# Trypanosoma cruzi Tc00.1047053506821.100 Nudix hydrolase domain-containing protein [Q4DNN5]

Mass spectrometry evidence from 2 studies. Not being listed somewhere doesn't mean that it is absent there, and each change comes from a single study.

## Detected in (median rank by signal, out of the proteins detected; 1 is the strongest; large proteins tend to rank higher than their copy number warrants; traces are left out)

  epimastigotes	#1000 of 7500 (1 study)
  cultured cells (Trypanosoma cruzi with Rattus norvegicus)	#970 of 3100 (1 study)
  amastigotes	#1500 of 4700 (1 study)
  trypomastigotes	#1700 of 3400 (1 study)
  cultured cells	#1900 of 3200 (1 study)

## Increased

  metacyclic trypomastigotes vs epimastigotes, in Trypanosoma cruzi Sylvio X10 metacyclic trypomastigotes purified from culture vs Trypanosoma cruzi Sylvio X10 epimastigotes from axenic culture: 1.9× (n=4)
  amastigotes vs epimastigotes, in Trypanosoma cruzi Sylvio X10 amastigotes purified from infected H9-C2 cardiomyocyte cultures vs Trypanosoma cruzi Sylvio X10 epimastigotes from axenic culture: 2.9× (n=4)
  cell-derived trypomastigotes vs epimastigotes, in Trypanosoma cruzi Sylvio X10 cell culture-derived trypomastigotes from infected H9-C2 cardiomyocyte cultures vs Trypanosoma cruzi Sylvio X10 epimastigotes from axenic culture: 2.3× (n=4)